## slyX – Protein SlyX homolog in Pseudomonas aeruginosa

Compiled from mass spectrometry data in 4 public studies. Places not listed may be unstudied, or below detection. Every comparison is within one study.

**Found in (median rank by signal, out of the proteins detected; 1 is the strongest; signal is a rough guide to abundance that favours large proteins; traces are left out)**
cultured cells  rank 2100 of 3800 (3 studies, 1800 to 2200)

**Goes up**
oxaborole-resistant mutant 10 vs wild type, in Pseudomonas aeruginosa cultured in LB medium to early stationary phase: 2.2× (n=4)
oxaborole-resistant mutant 11 vs wild type, in Pseudomonas aeruginosa cultured in LB medium to early stationary phase: 1.5× (n=4)